**Schizosaccharomyces pombe eif3f (Eukaryotic translation initiation factor 3 subunit F)**

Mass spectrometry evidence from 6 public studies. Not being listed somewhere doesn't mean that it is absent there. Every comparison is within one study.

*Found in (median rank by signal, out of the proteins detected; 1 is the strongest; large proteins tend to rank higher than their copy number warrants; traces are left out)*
- cultured cells | #450 of 1800 (4 studies, 290 to 510)

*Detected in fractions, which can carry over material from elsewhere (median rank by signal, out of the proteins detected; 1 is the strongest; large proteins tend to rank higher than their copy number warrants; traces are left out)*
- cultured cells, culture medium | #560 of 2800 (1 study)

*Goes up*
- phosphate starvation for 12 h vs phosphate-replete medium, in culture medium of Schizosaccharomyces pombe cells grown in defined synthetic medium for 12 h: 1.6x (n=3)

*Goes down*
- phosphate-free medium for 8 h vs before starvation, in Schizosaccharomyces pombe whole-cell lysates: 1.6x
- phosphate-free medium for 12 h vs before starvation, in Schizosaccharomyces pombe whole-cell lysates: 1.9x
- phosphate-free medium for 24 h vs before starvation, in Schizosaccharomyces pombe whole-cell lysates: 2.3x